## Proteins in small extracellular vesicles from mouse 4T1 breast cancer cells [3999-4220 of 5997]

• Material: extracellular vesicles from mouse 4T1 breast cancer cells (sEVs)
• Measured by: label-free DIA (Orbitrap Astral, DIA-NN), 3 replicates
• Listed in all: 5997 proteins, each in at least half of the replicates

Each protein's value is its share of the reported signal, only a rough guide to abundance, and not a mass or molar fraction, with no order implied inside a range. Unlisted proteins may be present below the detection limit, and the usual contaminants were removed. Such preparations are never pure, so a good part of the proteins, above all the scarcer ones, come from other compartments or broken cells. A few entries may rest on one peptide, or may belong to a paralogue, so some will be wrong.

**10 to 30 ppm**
• Abhd17a, Alpha/beta hydrolase domain-containing protein 17A  annotated in: cell membrane and endosome membrane
• Abhd4, (Lyso)-N-acylphosphatidylethanolamine lipase
• Akap8l, A-kinase anchor protein 8-like  annotated in: nucleus and pml body
• Als2, Alsin
• Ankzf1, tRNA endonuclease ANKZF1  annotated in: cytoplasm
• Ascc3, Activating signal cointegrator 1 complex subunit 3  annotated in: nucleus and cytoplasm
• Atp1a4, Sodium/potassium-transporting ATPase subunit alpha-4  annotated in: cell membrane
• Bacc1, BPTF-associated chromatin complex component 1  annotated in: nucleus
• Bcas3, BCAS3 microtubule associated cell migration factor  annotated in: nucleus and cytoplasm
• Bcl10, B-cell lymphoma/leukemia 10  annotated in: cytoplasm and membrane raft
• Bola1, BolA-like protein 1  annotated in: mitochondrion
• C1ra, Complement C1r-A subcomponent  annotated in: secreted and cell surface
• Cd40, Tumor necrosis factor receptor superfamily member 5  annotated in: cell membrane and secreted
• Clec16a, Protein CLEC16A  annotated in: endosome membrane and lysosome
• Cnot6l, CCR4-NOT transcription complex subunit 6-like  annotated in: cytoplasm and nucleus
• Commd7, COMM domain-containing protein 7  annotated in: cytoplasmic vesicle
• Cstf3, Cleavage stimulation factor subunit 3  annotated in: nucleus
• Dnajc10, DnaJ homolog subfamily C member 10  annotated in: endoplasmic reticulum
• Entpd6, Ectonucleoside triphosphate diphosphohydrolase 6  annotated in: Golgi and secreted
• Epn1, Epsin-1  annotated in: cytoplasm and cell membrane
• Fgfrl1, Fibroblast growth factor receptor-like 1  annotated in: cell membrane
• Fmr1, Fragile X messenger ribonucleoprotein 1  annotated in: cytoplasm and cytoplasmic ribonucleoprotein granule
• G3bp2, Ras GTPase-activating protein-binding protein 2  annotated in: cytoplasm and stress granule
• Glul, Glutamine synthetase  annotated in: cytoplasm and cytosol
• Gtf3c4, General transcription factor 3C polypeptide 4  annotated in: nucleus
• Gtpbp2, GTP-binding protein 2
• Heatr5b, HEAT repeat-containing protein 5B  annotated in: cytoplasm and perinuclear region
• Hhip, Hedgehog-interacting protein  annotated in: cell membrane and secreted
• Hsd17b11, Estradiol 17-beta-dehydrogenase 11  annotated in: endoplasmic reticulum and lipid droplet
• Ifi203, Interferon-activable protein 203  annotated in: nucleus
• Il23a, Interleukin-23 subunit alpha  annotated in: secreted
• Ints2, Integrator complex subunit 2  annotated in: nucleus and cytoplasm
• Iqgap2, Ras GTPase-activating-like protein IQGAP2
• Irf3, Interferon regulatory factor 3  annotated in: cytoplasm and nucleus
• Jag2, Protein jagged-2  annotated in: membrane
• Kbtbd4, Kelch repeat and BTB domain-containing protein 4
• Kctd9, BTB/POZ domain-containing protein KCTD9
• Lama2, Laminin subunit alpha-2  annotated in: secreted and extracellular space
• Lurap1l, Leucine rich adaptor protein 1-like
• Lxn, Latexin  annotated in: cytoplasm
• Ndst1, Bifunctional heparan sulfate N-deacetylase/N-sulfotransferase 1  annotated in: Golgi
• Ndufa11, NADH dehydrogenase [ubiquinone] 1 alpha subcomplex subunit 11  annotated in: mitochondrion
• Nectin4, Nectin-4  annotated in: cell membrane and cell junction
• Nme7, Nucleoside diphosphate kinase homolog 7  annotated in: cytoplasm and cytoskeleton
• Ntaq1, Protein N-terminal glutamine amidohydrolase  annotated in: cytoplasm and cytosol
• Oasl2, 2'-5'-oligoadenylate synthase-like protein 2
• Pfn2, Profilin-2  annotated in: cytoplasm and cytoskeleton
• Ppm1f, Protein phosphatase 1F
• Prmt6, Protein arginine N-methyltransferase 6  annotated in: nucleus
• Ptms, Parathymosin
• Rab17, Ras-related protein Rab-17  annotated in: recycling endosome membrane and melanosome
• Rabl6, Rab-like protein 6  annotated in: nucleus and cytoplasm
• Rnf14, E3 ubiquitin-protein ligase RNF14  annotated in: cytoplasm and nucleus
• Sec63, Translocation protein SEC63 homolog  annotated in: endoplasmic reticulum
• Septin6, Septin-6  annotated in: cytoplasm and cytoskeleton
• Sf3a2, Splicing factor 3A subunit 2  annotated in: nucleus
• Sf3b5, Splicing factor 3B subunit 5  annotated in: nucleus
• Sh3yl1, SH3 domain-containing YSC84-like protein 1
• Slc44a3, Choline transporter-like protein 3  annotated in: membrane
• Sltm, SAFB-like transcription modulator  annotated in: nucleus
• Smarcd1, SWI/SNF-related matrix-associated actin-dependent regulator of chromatin subfamily D member 1  annotated in: nucleus
• Spc25, Kinetochore protein Spc25  annotated in: nucleus and chromosome
• Spin1, Spindlin-1  annotated in: nucleus and cytoplasm
• Spon1, Spondin-1  annotated in: secreted and extracellular space
• Stap2, Signal-transducing adaptor protein 2  annotated in: cytoplasm and membrane
• Stau1, Double-stranded RNA-binding protein Staufen homolog 1  annotated in: cytoplasm and rough endoplasmic reticulum
• Steep1, STING ER exit protein  annotated in: cytoplasm and endoplasmic reticulum
• Suds3, Sin3 histone deacetylase corepressor complex component SDS3  annotated in: nucleus
• Sult1b1, Sulfotransferase 1B1  annotated in: cytoplasm
• Timm50, Mitochondrial import inner membrane translocase subunit TIM50  annotated in: mitochondrion
• Tmem94, Transmembrane protein 94  annotated in: endoplasmic reticulum
• Tnfrsf1a, Tumor necrosis factor receptor superfamily member 1A  annotated in: cell membrane and Golgi
• Tomm70, Mitochondrial import receptor subunit TOM70  annotated in: mitochondrion
• Tor4a, Torsin-4A  annotated in: membrane
• Tprg1l, Tumor protein p63-regulated gene 1-like protein  annotated in: cytoplasmic vesicle and secretory vesicle
• Tpst1, Protein-tyrosine sulfotransferase 1  annotated in: Golgi
• Utp23, rRNA-processing protein UTP23 homolog  annotated in: nucleus and nucleolus
• Utp6, U3 small nucleolar RNA-associated protein 6 homolog  annotated in: nucleus and nucleolus
• Vps11, Vacuolar protein sorting-associated protein 11 homolog  annotated in: late endosome membrane and lysosome
• Vps52, Vacuolar protein sorting-associated protein 52 homolog  annotated in: Golgi and endosome membrane
• Vps53, Vacuolar protein sorting-associated protein 53 homolog  annotated in: Golgi and endosome membrane
• Wdr59, GATOR2 complex protein WDR59  annotated in: lysosome
• Zbtb8os, Protein archease

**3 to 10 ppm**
• Abcc5, ATP-binding cassette sub-family C member 5  annotated in: basolateral cell membrane and Golgi
• Acaa1a, 3-ketoacyl-CoA thiolase A, peroxisomal  annotated in: peroxisome
• Acads, Short-chain specific acyl-CoA dehydrogenase, mitochondrial  annotated in: mitochondrion
• Acap1, Arf-GAP with coiled-coil, ANK repeat and PH domain-containing protein 1  annotated in: recycling endosome membrane
• Acbd6, Acyl-CoA-binding domain-containing protein 6  annotated in: cytoplasm and nucleus
• Acsl3, Fatty acid CoA ligase Acsl3  annotated in: mitochondrion and peroxisome
• Acss2, Acetyl-coenzyme A synthetase, cytoplasmic  annotated in: cytoplasm and cytosol
• Adi1, Acireductone dioxygenase  annotated in: cytoplasm and nucleus
• Akt2, RAC-beta serine/threonine-protein kinase  annotated in: cytoplasm and nucleus
• Aldh3a2, Aldehyde dehydrogenase family 3 member A2  annotated in: membrane and microsome membrane
• Amacr, Alpha-methylacyl-CoA racemase  annotated in: peroxisome and mitochondrion
• Angptl3, Angiopoietin-related protein 3  annotated in: secreted and cell projection
• Ankib1, Ankyrin repeat and IBR domain-containing protein 1
• Ap4e1, AP-4 complex subunit epsilon-1  annotated in: Golgi
• Apobr, Apolipoprotein B receptor  annotated in: cell membrane
• Arhgap10, Rho GTPase-activating protein 10  annotated in: cytoplasm and perinuclear region
• Armt1, Damage-control phosphatase ARMT1
• Arrb2, Beta-arrestin-2  annotated in: cytoplasm and nucleus
• Arrdc3, Arrestin domain-containing protein 3  annotated in: cytoplasm and cell membrane
• Atp8a1, Phospholipid-transporting ATPase IA  annotated in: cytoplasmic vesicle and secretory vesicle
• Atrip, ATR-interacting protein  annotated in: nucleus
• Avl9, Late secretory pathway protein AVL9 homolog  annotated in: recycling endosome and membrane
• Babam1, BRISC and BRCA1-A complex member 1  annotated in: cytoplasm and nucleus
• Bphl, Serine hydrolase BPHL  annotated in: mitochondrion
• Bpifa1, BPI fold-containing family A member 1  annotated in: secreted
• Brd3, Bromodomain-containing protein 3  annotated in: nucleus and chromosome
• C2cd5, C2 domain-containing protein 5  annotated in: cytoplasmic vesicle membrane and cytoplasm
• Cast, Calpastatin
• Cavin3, Caveolae-associated protein 3  annotated in: cytoplasm and cytosol
• Cdk5rap3, CDK5 regulatory subunit-associated protein 3  annotated in: endoplasmic reticulum and cytoplasm
• Clip2, CAP-Gly domain-containing linker protein 2  annotated in: cytoplasm and cytoskeleton
• Col2a1, Collagen alpha-1(II) chain  annotated in: secreted and extracellular space
• Ctnnal1, Alpha-catulin  annotated in: cytoplasm and cytoskeleton
• Depdc1b, DEP domain-containing protein 1B
• Dhrs7, Dehydrogenase/reductase SDR family member 7  annotated in: endoplasmic reticulum
• Dhx32, Putative pre-mRNA-splicing factor ATP-dependent RNA helicase DHX32  annotated in: nucleus and mitochondrion
• Dhx57, Putative ATP-dependent RNA helicase DHX57
• Dnaaf10, Dynein axonemal assembly factor 10  annotated in: dynein axonemal particle
• Dnaaf5, Dynein axonemal assembly factor 5  annotated in: cytoplasm and cytoplasmic granule
• Dpm1, Dolichol-phosphate mannosyltransferase subunit 1  annotated in: endoplasmic reticulum
• Dpys, Dihydropyrimidinase
• Dus3l, tRNA-dihydrouridine(47) synthase [NAD(P)(+)]-like
• Eif2ak2, Interferon-induced, double-stranded RNA-activated protein kinase  annotated in: cytoplasm and nucleus
• Eif2b2, Translation initiation factor eIF2B subunit beta  annotated in: cytoplasm and cytosol
• Eif4g3, Eukaryotic translation initiation factor 4 gamma 3
• Elp4, Elongator complex protein 4  annotated in: cytoplasm and nucleus
• Ephb6, Ephrin type-B receptor 6  annotated in: cell membrane and secreted
• Extl3, Exostosin-like 3  annotated in: endoplasmic reticulum and Golgi
• Fbp2, Fructose-1,6-bisphosphatase isozyme 2  annotated in: cell junction and cytoplasm
• Golm1, Golgi membrane protein 1  annotated in: Golgi
• Gsta1, Glutathione S-transferase A1
• H2ac20, Histone H2A type 2-C  annotated in: nucleus and chromosome
• Helz, Probable helicase with zinc finger domain  annotated in: nucleus
• Hgh1, Protein HGH1 homolog
• Hif1an, Hypoxia-inducible factor 1-alpha inhibitor  annotated in: nucleus and cytoplasm
• Ilkap, Integrin-linked kinase-associated serine/threonine phosphatase 2C  annotated in: cytoplasm
• Ilvbl, 2-hydroxyacyl-CoA lyase 2  annotated in: endoplasmic reticulum
• Itgb2, Integrin beta-2  annotated in: cell membrane and membrane raft
• Limd1, LIM domain-containing protein 1  annotated in: cytoplasm and nucleus
• Lmf2, Lipase maturation factor 2  annotated in: endoplasmic reticulum
• Lmnb2, Lamin-B2  annotated in: nucleus
• Lnpk, Endoplasmic reticulum junction formation protein lunapark  annotated in: endoplasmic reticulum
• Lpar2, Lysophosphatidic acid receptor 2  annotated in: cell surface and cell membrane
• Lztr1, Leucine-zipper-like transcriptional regulator 1  annotated in: endomembrane system and recycling endosome
• Man2b2, Epididymis-specific alpha-mannosidase  annotated in: secreted
• Megf6, Multiple epidermal growth factor-like domains protein 6  annotated in: secreted
• Mesd, LRP chaperone MESD  annotated in: endoplasmic reticulum
• Mgat5, Alpha-1,6-mannosylglycoprotein 6-beta-N-acetylglucosaminyltransferase A  annotated in: Golgi and perikaryon
• Mgst1, Microsomal glutathione S-transferase 1  annotated in: endoplasmic reticulum and mitochondrion
• Mios, GATOR2 complex protein MIOS  annotated in: lysosome
• Mob3b, MOB kinase activator 3B
• Mon1a, Vacuolar fusion protein MON1 homolog A
• Msra, Mitochondrial peptide methionine sulfoxide reductase  annotated in: mitochondrion and cytoplasm
• Mtmr1, Phosphatidylinositol-3-phosphate phosphatase MTMR1  annotated in: cell membrane and cytoplasm
• Ndor1, NADPH-dependent diflavin oxidoreductase 1  annotated in: cytoplasm and perinuclear region
• Nup153, Nuclear pore complex protein Nup153  annotated in: nucleus and nuclear pore complex
• Nup54, Nuclear pore complex protein Nup54  annotated in: nucleus and nuclear pore complex
• Oard1, ADP-ribose glycohydrolase OARD1  annotated in: nucleus and nucleoplasm
• Ogfr, Opioid growth factor receptor  annotated in: cytoplasm and nucleus
• Pdgfc, Platelet-derived growth factor C  annotated in: cytoplasm and cytosol
• Phldb2, Pleckstrin homology-like domain family B member 2  annotated in: cytoplasm and membrane
• Pih1d1, PIH1 domain-containing protein 1  annotated in: nucleus
• Pitpnm1, Membrane-associated phosphatidylinositol transfer protein 1  annotated in: cytoplasm and Golgi
• Pnkd, Probable thioesterase PNKD  annotated in: cell membrane and mitochondrion
• Polr2l, DNA-directed RNA polymerases I, II, and III subunit RPABC5  annotated in: nucleus and nucleolus
• Polr3b, DNA-directed RNA polymerase III subunit RPC2  annotated in: nucleus and cytoplasm
• Ppil4, Peptidyl-prolyl cis-trans isomerase-like 4  annotated in: nucleus
• Ppp1r21, Protein phosphatase 1 regulatory subunit 21  annotated in: early endosome
• Ptpn1, Tyrosine-protein phosphatase non-receptor type 1  annotated in: endoplasmic reticulum
• Pus10, tRNA pseudouridine synthase Pus10  annotated in: nucleus and cytoplasm
• Q91WD4, UPF0415 protein C7orf25 homolog
• Rab11fip1, Rab11 family-interacting protein 1  annotated in: recycling endosome and cytoplasmic vesicle
• Ralgapb, Ral GTPase-activating protein subunit beta
• Raver1, Ribonucleoprotein PTB-binding 1  annotated in: nucleus and cytoplasm
• Rel, Proto-oncogene c-Rel  annotated in: nucleus
• Reps1, RalBP1-associated Eps domain-containing protein 1  annotated in: membrane and clathrin-coated pit
• Rfx3, Transcription factor RFX3  annotated in: nucleus
• Rnaset2a, Ribonuclease T2-A  annotated in: secreted and lysosome
• Rnf141, RING finger protein 141  annotated in: membrane
• Rnf214, RING finger protein 214
• Rnf31, E3 ubiquitin-protein ligase RNF31  annotated in: cytoplasm
• Rps6kb1, Ribosomal protein S6 kinase beta-1  annotated in: cytoplasm and synapse
• Serpinb5, Serpin B5  annotated in: secreted and extracellular space
• Sik3, Serine/threonine-protein kinase SIK3  annotated in: cytoplasm
• Sipa1, Signal-induced proliferation-associated protein 1  annotated in: nucleus and cytoplasm
• Slc30a7, Zinc transporter 7  annotated in: Golgi and cytoplasmic vesicle
• Slc7a11, Cystine/glutamate transporter  annotated in: cell membrane and cell projection
• Smg8, Nonsense-mediated mRNA decay factor SMG8
• Sord, Sorbitol dehydrogenase  annotated in: mitochondrion and cell projection
• Stard4, StAR-related lipid transfer protein 4
• Svil, Supervillin  annotated in: cell membrane and cytoplasm
• Synj2, Synaptojanin-2  annotated in: cytoplasm and cell membrane
• Tbc1d8b, TBC1 domain family member 8B  annotated in: cytoplasm and cytosol
• Tfb2m, Dimethyladenosine transferase 2, mitochondrial  annotated in: mitochondrion
• Timm13, Mitochondrial import inner membrane translocase subunit Tim13  annotated in: mitochondrion
• Tmem50a, Transmembrane protein 50A  annotated in: membrane
• Tmem87b, Transmembrane protein 87B  annotated in: Golgi
• Tmem9b, Transmembrane protein 9B  annotated in: lysosome and early endosome membrane
• Tpm2, Tropomyosin beta chain  annotated in: cytoplasm and cytoskeleton
• Traf6, TNF receptor-associated factor 6  annotated in: cytoplasm and cell cortex
• Trappc2l, Trafficking protein particle complex subunit 2-like protein  annotated in: cytoplasm and perinuclear region
• Trappc5, Trafficking protein particle complex subunit 5  annotated in: Golgi and endoplasmic reticulum
• Trim26, Tripartite motif-containing protein 26  annotated in: cytoplasm and nucleus
• Trpm7, Transient receptor potential cation channel subfamily M member 7  annotated in: cell membrane and cytoplasmic vesicle membrane
• Trps1, Zinc finger transcription factor Trps1  annotated in: nucleus
• Tvp23b, Golgi apparatus membrane protein TVP23 homolog B  annotated in: membrane
• Ubfd1, Ubiquitin domain-containing protein UBFD1
• Ublcp1, Ubiquitin-like domain-containing CTD phosphatase 1  annotated in: nucleus
• Uck2, Uridine-cytidine kinase 2
• Ufc1, Ubiquitin-fold modifier-conjugating enzyme 1
• Ufl1, E3 UFM1-protein ligase 1  annotated in: endoplasmic reticulum and cytoplasm
• Vkorc1l1, Vitamin K epoxide reductase complex subunit 1-like protein 1  annotated in: endoplasmic reticulum
• Vwf, von Willebrand factor  annotated in: secreted and extracellular space
• Wdr35, WD repeat-containing protein 35  annotated in: cytoplasm and cytoskeleton
• Wdr74, WD repeat-containing protein 74  annotated in: nucleus and nucleolus
• Xaf1, XIAP-associated factor 1  annotated in: cytoplasm and nucleus
• Zc3hav1l, Zinc finger CCCH-type antiviral protein 1-like
• Zfand2b, AN1-type zinc finger protein 2B  annotated in: endoplasmic reticulum
• Zfyve1, Zinc finger FYVE domain-containing protein 1  annotated in: Golgi and endoplasmic reticulum